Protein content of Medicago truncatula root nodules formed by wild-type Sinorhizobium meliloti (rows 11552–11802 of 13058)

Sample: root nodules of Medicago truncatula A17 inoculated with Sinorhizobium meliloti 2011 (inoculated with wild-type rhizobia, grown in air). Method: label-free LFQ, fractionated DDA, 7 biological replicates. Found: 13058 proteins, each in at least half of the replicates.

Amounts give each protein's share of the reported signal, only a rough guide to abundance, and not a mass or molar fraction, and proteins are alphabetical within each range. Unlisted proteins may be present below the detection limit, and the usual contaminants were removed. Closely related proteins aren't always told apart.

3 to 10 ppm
11406031 O-fucosyltransferase family protein [G7LAH6] from Medicago truncatula
11407015 ABA/WDS induced protein [G7IBZ5] from Medicago truncatula
11407372 Glutathione S-transferase, amino-terminal domain protein [G7L5M4] from Medicago truncatula
11409358 Pectate lyase [G7L2D3] from Medicago truncatula
11409452 LRR receptor-like kinase [G7KAT7] from Medicago truncatula
11410615 NAD(P)H:quinone oxidoreductase, type IV protein [G7K6C8] from Medicago truncatula
11410710 Serine/Threonine kinase family protein [G7IM87] from Medicago truncatula
11411290 Flavonol synthase/flavanone 3-hydroxylase [G7K0H8] from Medicago truncatula
11413475 Josephin-2 protein [G7K6B3] from Medicago truncatula
11414553 WAT1-related protein [G7I5V7] from Medicago truncatula
11416125 NAC-like transcription factor [G7J4X6] from Medicago truncatula
11416702 Transmembrane-like protein [G7KEY4] from Medicago truncatula
11417129 DUF789 family protein [G7IMY2] from Medicago truncatula
11418042 Histone-lysine N-methyltransferase ATXR3 [G7IRJ2] from Medicago truncatula
11418068 Xyloglucan endotransglucosylase/hydrolase [G7IU71] from Medicago truncatula
11418288 Flowering-promoting factor-like protein [G7JLG6] from Medicago truncatula
11418689 Fucosyltransferase [G7JEG8] from Medicago truncatula
11418710 Phosphoglycerate mutase [G7KFE7] from Medicago truncatula
11420196 Kunitz type trypsin inhibitor / miraculin [G7KKQ6] from Medicago truncatula
11421724 Syntaxin protein [G7IY20] from Medicago truncatula
11421884 Disease resistance protein (TIR-NBS-LRR class) [G7J1L8] from Medicago truncatula
11422742 Plant/F17M5-140 protein [G7I4F5] from Medicago truncatula
11423171 Putative rhomboid protease [G7I4B9] from Medicago truncatula
11424029 NF-X1-type zinc finger protein NFXL1 [G7JH33] from Medicago truncatula
11424086 Putative amino acid transporter, transmembrane domain-containing protein [G7JYU3] from Medicago truncatula
11424303 DEAD-box helicase family protein [G7I7V7] from Medicago truncatula
11424372 Ca(2+)-dependent nuclease-like protein [G7K7B4] from Medicago truncatula
11424850 Myb/SANT-like DNA-binding domain protein [G7JXJ8] from Medicago truncatula
11425045 Aspartate/glutamate/uridylate kinase family protein, putative [A7UQU8] from Medicago truncatula
11425208 2OG-Fe(II) oxygenase family oxidoreductase [G7J913] from Medicago truncatula
11425782 BHLH transcription factor-like protein [G7IUP4] from Medicago truncatula
11426104 Putative site-1 protease [G7KP16] from Medicago truncatula
11427165 PHD zinc finger protein [G7L4X9] from Medicago truncatula
11427332 Cytochrome P450 family protein [G7K3H1] from Medicago truncatula
11428583 Kinase and PP2C-like domain protein [G7I7C7] from Medicago truncatula
11429067 O-glycosyl hydrolase family 17 protein [G7JA37] from Medicago truncatula
11429551 Cytochrome P450 family monooxygenase [G7IA76] from Medicago truncatula
11431109 1-aminocyclopropane-1-carboxylate oxidase-like protein [G7LCM0] from Medicago truncatula
11431128 Mediator of RNA polymerase II transcription subunit-like protein, putative [G7LHG6] from Medicago truncatula
11431230 Nuclear ribonuclease Z [G7K7F6] from Medicago truncatula
11431273 Uncharacterized protein [G7IDL8] from Medicago truncatula
11431341 CMP-sialic acid transporter, putative [G7L417] from Medicago truncatula
11431641 Subtilisin-like serine protease [G7L1F9] from Medicago truncatula
11431767 Glucose-6-phosphate 1-epimerase [G7L400] from Medicago truncatula
11432334 ZIP zinc/iron transport family protein [G7J7M9] from Medicago truncatula
11432820 Bromo-adjacent-like (BAH) domain protein [G7I4E4] from Medicago truncatula
11432935 Transmembrane protein, putative [G7IS16] from Medicago truncatula
11432986 Transmembrane protein, putative [G7KX26] from Medicago truncatula
11434526 Metal-dependent phosphohydrolase [G7JDD3] from Medicago truncatula
11434769 Late embryogenesis abundant protein [G7II20] from Medicago truncatula
11435419 Polyamine oxidase-like protein [G7KD02] from Medicago truncatula
11435648 Transmembrane protein, putative [G7J4W9] from Medicago truncatula
11437072 Copper ion-binding protein, putative [G7JBR2] from Medicago truncatula
11437332 LRR receptor-like kinase family protein [A2Q3D8] from Medicago truncatula
11437655 Calcium-dependent lipid-binding (CaLB domain) family protein [G7JPX5] from Medicago truncatula
11437703 Nucleotide-sugar transporter family protein [G7IIC3] from Medicago truncatula
11438023 Cytochrome P450 family 71 protein [G7IUY5] from Medicago truncatula
11438251 Makorin RING-zinc-finger protein [G7IWL7] from Medicago truncatula
11438320 Plastid transcriptionally active protein [G7IP39] from Medicago truncatula
11439016 MACPF domain protein [G7LFS5] from Medicago truncatula
11440493 Folate/biopterin transporter [G7IXK2] from Medicago truncatula
11440896 Extensin, putative [G7LAV9] from Medicago truncatula
11441343 Inactive LRR receptor-like kinase [G7L4A4] from Medicago truncatula
11442878 ClC chloride channel family protein [G7JFF4] from Medicago truncatula
11442979 Cationic amino acid transporter 2, vacuolar protein [G7L1J3] from Medicago truncatula
11443667 DEAD-box ATP-dependent RNA helicase-like protein [G7JCV9] from Medicago truncatula
11443727 BTB/POZ and MATH domain protein [G7JQ23] from Medicago truncatula
11444446 PLATZ transcription factor family protein [G7JSU3] from Medicago truncatula
11445212 Alpha 1,4-glycosyltransferase family protein [Q2MGS1] from Medicago truncatula
25480140 Core-2/I-branching enzyme [G7ZX28] from Medicago truncatula
25480561 DUF641 family protein [A0A072TSD7] from Medicago truncatula
25481877 Putative cadmium-transporting ATPase [A0A072VE85] from Medicago truncatula
25483076 GDT1 family protein [A0A072VSW1] from Medicago truncatula
25483303 Condensin complex subunit 1 [A0A072VHH5] from Medicago truncatula
25484257 Peptidase S24/S26A/S26B/S26C family protein [A0A072VWP9] from Medicago truncatula
25484635 Chitinase / Hevein / PR-4 / Wheatwin2 [A0A072VMG3] from Medicago truncatula
25485454 2OG-Fe(II) oxygenase family oxidoreductase [A0A072W1J5] from Medicago truncatula
25485706 E1 subunit-like 2-oxoglutarate dehydrogenase [A0A072W2L0] from Medicago truncatula
25486267 Myb/SANT-like DNA-binding domain protein [A0A072V6L9] from Medicago truncatula
25486321 Putative DNA helicase [A0A072VFY7] from Medicago truncatula
25487644 PPR containing plant protein [A0A072VBE0] from Medicago truncatula
25489991 Putative nucleotide-binding alpha-beta plait domain-containing protein [A0A072V2H9] from Medicago truncatula
25490549 Polygalacturonase/glycoside hydrolase family protein [A0A072V631] from Medicago truncatula
25490960 Putative thioredoxin-like protein [A0A072UX48] from Medicago truncatula
25492862 Late embryogenesis abundant protein [A0A072UNH6] from Medicago truncatula
25493052 Rho-like GTP-binding protein [B6CHW8] from Medicago truncatula
25493071 Cytochrome P450 family flavone synthase [A0A072UMR6] from Medicago truncatula
25493095 Cytochrome P450 family protein [A0A072UPN7] from Medicago truncatula
25493179 Defensin-like protein [A0A072UNX4] from Medicago truncatula
25493350 E3 ubiquitin-protein ligase SINA-like protein [G8A1C0] from Medicago truncatula
25493498 Myb transcription factor [A0A072UQ69] from Medicago truncatula
25494102 DUF789 family protein [A0A072UTC8] from Medicago truncatula
25494569 Uncharacterized protein [I3SJ84] from Medicago truncatula
25495127 Cytochrome P450 family protein [A0A072U505] from Medicago truncatula
25495321 Glycosyltransferase [A0A072U5J8] from Medicago truncatula
25495479 Transmembrane amino acid transporter family protein [A0A072U748] from Medicago truncatula
25495488 ATP sulfurylase [G7ZV13] from Medicago truncatula
25496871 Cytochrome P450 family 71 protein [A0A072UBT0] from Medicago truncatula
25498305 Purple acid phosphatase [A0A072TZQ6] from Medicago truncatula
25498479 Expansin [A0A072U0G9] from Medicago truncatula
25498497 NAD(P)-binding rossmann-fold protein [I3TAJ6] from Medicago truncatula
25499111 Preprotein translocase subunit SecY [A0A072U218] from Medicago truncatula
25499485 Digalactosyldiacylglycerol synthase [A0A072U4F9] from Medicago truncatula
25499531 Galactinol-raffinose galactosyltransferase [A0A072U3J2] from Medicago truncatula
25499766 ABA-inducible bHLH-type transcription factor [A0A072U4Q4] from Medicago truncatula
25500098 Germin-like protein [A0A072TK56] from Medicago truncatula
25500715 Abscisic acid receptor PYL9-like protein [G8A086] from Medicago truncatula
25501257 Glycosyltransferase [A0A072TPN6] from Medicago truncatula
25502561 Putative myosin ATPase [A0A072TQA3] from Medicago truncatula
A0A072TMZ2 Purine transporter, putative from Medicago truncatula
A0A072TNY0 Inner membrane protease subunit-like protein from Medicago truncatula
A0A072TP83 1-acylglycerophosphocholine O-acyltransferase-like protein from Medicago truncatula
A0A072TQS2 Rab3 GTPase-activating protein non-catalytic subunit from Medicago truncatula
A0A072TWT0 Histone-lysine N-methyltransferase ATX2-like protein from Medicago truncatula
A0A072U3D5 Transcription factor bHLH122-like protein from Medicago truncatula
A0A072U987 Shikimate kinase from Medicago truncatula
A0A072UFR7 Methionine aminopeptidase from Medicago truncatula
A0A072UKD0 LRR receptor-like kinase from Medicago truncatula
A0A072UL37 RBR-type E3 ubiquitin transferase from Medicago truncatula
A0A072ULZ4 Sequence-specific DNA-binding transcription factors protein, putative from Medicago truncatula
A0A072UNF5 Putative nucleolar 27S pre-rRNA processing, Urb2/Npa2 from Medicago truncatula
A0A072UP42 Translocator assembly and maintenance-like protein from Medicago truncatula
A0A072UVE3 BZIP transcription factor from Medicago truncatula
A0A072UWY5 Mitogen-activated protein kinase from Medicago truncatula
A0A072UXX2 Glucosidase II beta subunit-like protein from Medicago truncatula
A0A072UYA9 DNA replication complex GINS protein from Medicago truncatula
A0A072V1W8 Interferon-related developmental regulator-like protein from Medicago truncatula
A0A072V287 Syntaxin 6, amino-terminal protein from Medicago truncatula
A0A072V3U7 Putative transcription factor interactor and regulator C3H-WRC/GRF family from Medicago truncatula
A0A072V448 Arginine and glutamate-rich protein from Medicago truncatula
A0A072V637 Cytomatrix-like protein from Medicago truncatula
A0A072V7C0 LEM3 (Ligand-effect modulator 3) family protein from Medicago truncatula
A0A072V7X4 Putative transcription factor SBP family from Medicago truncatula
A0A072VC31 Glycoside hydrolase family 17 protein from Medicago truncatula
A0A072VL16 Two-component response regulator-like APRR7 protein from Medicago truncatula
A0A072VUN2 Putative pigment permease, P-loop containing nucleoside triphosphate hydrolase from Medicago truncatula
abfA Putative alpha-L-arabinofuranosidase from Sinorhizobium meliloti
agpA Periplasmic alpha-galactoside binding protein from Sinorhizobium meliloti
alkB putative DNA repair system specific for alkylated DNA protein from Sinorhizobium meliloti
B7FIN8 Cinnamyl alcohol dehydrogenase-like protein from Medicago truncatula
cbbA Putative fructose-1,6-bisphosphate aldolase from Sinorhizobium meliloti
CCS52A B-type cell cycle switch protein ccs52A [Q9M7I2] from Medicago truncatula
cysP1 Bacterial extracellular solute-binding protein,family 1 from Sinorhizobium meliloti
dinF Putative transmembrane protein from Sinorhizobium meliloti
eutB Putative threonine dehydratase,involved in ectoine utilization from Sinorhizobium meliloti
exoW Glucosyltransferase from Sinorhizobium meliloti
G7I408 Group 1 family glycosyltransferase from Medicago truncatula
G7I4V1 Phosphatase 2C family protein from Medicago truncatula
G7I6P9 Transmembrane protein, putative from Medicago truncatula
G7IA91 Cysteine proteinase superfamily protein from Medicago truncatula
G7IJR2 Putative chromatin remodeling & transcription regulator ABTB family from Medicago truncatula
G7IMQ8 Rab5-interacting family protein from Medicago truncatula
G7IS57 Putative Ulp1 peptidase from Medicago truncatula
G7ISJ8 Beta-amylase from Medicago truncatula
G7IV59 Mn-specific cation diffusion facilitator transporter MTP8.1 from Medicago truncatula
G7IYL6 Bacterial trigger factor protein from Medicago truncatula
G7J535 Mechanosensitive ion channel-like protein from Medicago truncatula
G7J5Q5 Peptide/nitrate transporter from Medicago truncatula
G7J7G6 ABIL1-like protein from Medicago truncatula
G7JB89 Peptidyl-prolyl cis-trans isomerase from Medicago truncatula
G7JEC3 Mannosyltransferase from Medicago truncatula
G7JRC5 Putative nucleotide-binding alpha-beta plait domain-containing protein from Medicago truncatula
G7JTB0 FPL domain-containing protein from Medicago truncatula
G7JY00 Putative ureide permease from Medicago truncatula
G7JZM1 Disease resistance protein (TIR-NBS-LRR class), putative from Medicago truncatula
G7K396 NPR1/NIM1-like regulatory protein, putative from Medicago truncatula
G7K4E4 Cytochrome P450 family 71 protein from Medicago truncatula
G7KN03 Serine/Threonine kinase family protein from Medicago truncatula
G7L7Y4 DNA-directed RNA polymerase III protein from Medicago truncatula
G7L906 Peptidyl-tRNA hydrolase family protein from Medicago truncatula
G7LAR3 Lung seven transmembrane receptor family protein from Medicago truncatula
G7LGJ3 RNA-binding protein, putative from Medicago truncatula
G7LHN4 Sulfotransferase from Medicago truncatula
G7LIU9 tRNA pseudouridine synthase from Medicago truncatula
G7LJE5 MYB-like transcription factor family protein from Medicago truncatula
hsdS Putative specificity protein S from Sinorhizobium meliloti
hutG Putative formiminoglutamase from Sinorhizobium meliloti
hutI Putative imidazolonepropionase from Sinorhizobium meliloti
ID:35916099 Transcriptional regulator,LacI family from Sinorhizobium meliloti
ID:35916510 hypothetical protein from Sinorhizobium meliloti
ID:35917733 oxidoreductase,likely required for utilization of stachydrine from Sinorhizobium meliloti
ID:35918685 Hypothetical protein from Sinorhizobium meliloti
ID:35919735 5-dehydro-4-deoxyglucarate dehydratase from Sinorhizobium meliloti
ID:35920322 Transcriptional regulator,GntR family from Sinorhizobium meliloti
ID:35921369 amidotransferase from Sinorhizobium meliloti
ID:35934608 hypothetical protein from Sinorhizobium meliloti
ID:35934668 hypothetical protein from Sinorhizobium meliloti
ID:35934784 Putative glycolic acid ABC transporter,ATP-binding protein from Sinorhizobium meliloti
ID:35934802 hypothetical protein from Sinorhizobium meliloti
ID:35935084 Class-III pyridoxal-phosphate-dependent aminotransferase from Sinorhizobium meliloti
ID:35935209 Putative sulfatase-modifying factor from Sinorhizobium meliloti
ID:35935873 Putative transcriptional regulator,LacI family protein from Sinorhizobium meliloti
ID:35936356 Hypothetical protein from Sinorhizobium meliloti
ID:35936403 hypothetical protein from Sinorhizobium meliloti
ID:35936493 hypothetical protein,possibly exported from Sinorhizobium meliloti
ID:35936609 Putative CoA transferase from Sinorhizobium meliloti
ID:35937005 Hypothetical protein from Sinorhizobium meliloti
ID:35937608 hypothetical protein from Sinorhizobium meliloti
ID:35937652 Iron-chelate-transporting ATPase from Sinorhizobium meliloti
ID:35937954 Putative oxidoreductase,3-hydroxyisobutyrate dehydrogenase family from Sinorhizobium meliloti
ID:35938098 hypothetical protein from Sinorhizobium meliloti
ID:35965413 Putative amino acid or peptide ABC transporter,periplasmic solute-binding component from Sinorhizobium meliloti
ID:35966007 Transcriptional regulator,TetR family from Sinorhizobium meliloti
ID:35966428 hypothetical protein from Sinorhizobium meliloti
ID:35966804 Putative hydrolase from Sinorhizobium meliloti
ID:35967904 Putative cation efflux transporter from Sinorhizobium meliloti
ID:35967969 hypothetical protein from Sinorhizobium meliloti
ID:35968232 hypothetical protein from Sinorhizobium meliloti
ID:35968263 hypothetical protein from Sinorhizobium meliloti
ID:35968346 hypothetical protein from Sinorhizobium meliloti
ID:35968665 Putative allantoin and other purine derivative ABC transporter,ATP-binding component from Sinorhizobium meliloti
ID:35968713 hypothetical protein from Sinorhizobium meliloti
ID:35968715 putative transmembrane protein from Sinorhizobium meliloti
ID:35969050 Oxidoreductase from Sinorhizobium meliloti
ID:35969165 Transposase for insertion sequence element ISRm3 from Sinorhizobium meliloti
idnD IdnD L-idonate 5-dehydrogenase from Sinorhizobium meliloti
maiA Maleylacetoacetate isomerase (glutathione transferase zeta 1) protein from Sinorhizobium meliloti
minC Putative cell division inhibitor from Sinorhizobium meliloti
mobA putative molybdopterin-guanine dinucleotide biosynthesis protein from Sinorhizobium meliloti
MTR_0003s0620 S-adenosylmethionine-dependent methyltransferase, putative [A0A072TLD4] from Medicago truncatula
MTR_0268s0020 Transcription initiation factor TFIID protein [A0A072TFS0] from Medicago truncatula
MTR_1g009710 Putative transcriptional coactivator Hfi1/Transcriptional adapter 1 [A0A072VD77] from Medicago truncatula
MTR_1g015010 G-protein coupled receptor, putative [G7I8Y3] from Medicago truncatula
MTR_1g024830 Myb/SANT-like DNA-binding domain protein [G7I747] from Medicago truncatula
MTR_1g055300 Fe-S protein assembly co-chaperone HscB [A0A072VJB2] from Medicago truncatula
MTR_1g069065 HSP20-like chaperone superfamily protein [A0A072VWG6] from Medicago truncatula
MTR_1g087120 WD40/YVTN repeat containing domain-containing protein [G7IDR0] from Medicago truncatula
MTR_1g114560 Riboflavin kinase [G7IEA6] from Medicago truncatula
MTR_3g090160 Translocase of chloroplast [A0A072V091] from Medicago truncatula
MTR_3g110430 Transmembrane amino acid transporter family protein [G7J3I7] from Medicago truncatula
MTR_4g011500 Nodule Cysteine-Rich (NCR) secreted peptide [A0A072UG60] from Medicago truncatula
MTR_4g013375 Disease resistance protein (TIR-NBS-LRR class) [A0A072UGG9] from Medicago truncatula
MTR_4g046043 Oral cancer overexpressed protein [I3T2V3] from Medicago truncatula
MTR_4g056420 Eukaryotic aspartyl protease family protein [A0A072UJM0] from Medicago truncatula
MTR_4g079650 Brdt subfamily bromodomain-containing protein [G7JV19] from Medicago truncatula
MTR_4g119910 50S ribosome-binding GTPase [G7JLH6] from Medicago truncatula
MTR_4g132500 Leucyl-tRNA synthetase [G7JJA8] from Medicago truncatula
MTR_4g134900 Cox19 family protein (CHCH motif) [A0A072UUM7] from Medicago truncatula
MTR_5g017430 Arginine/serine-rich splicing factor [G7K6P7] from Medicago truncatula
MTR_5g088720 Putative aminoacyltransferase, E1 ubiquitin-activating enzyme [G7KCR7] from Medicago truncatula
MTR_7g092360 Serine/Threonine kinase family protein [G7KUE1] from Medicago truncatula
MTR_8g033360 CAZy family GT8 glycosyltransferase [A0A072TP90] from Medicago truncatula
MTR_8g098995 Uncharacterized protein [A0A072TUE3] from Medicago truncatula
NF-YA1 CCAAT-binding transcription factor [G7I8J1] from Medicago truncatula
ppe Ribulose-phosphate 3-epimerase from Sinorhizobium meliloti
Q2HVM0 Beta-D-glucoside glucohydrolase from Medicago truncatula
scpA Putative segregation and condensation protein A from Sinorhizobium meliloti
tadA Putative tRNA-specific adenosine deaminase from Sinorhizobium meliloti
thiP Thiamine transport system permease from Sinorhizobium meliloti
tolB2 putative periplasmic component of the Tol biopolymer transport system from Sinorhizobium meliloti
xdhB1 Putative xanthine dehydrogenase from Sinorhizobium meliloti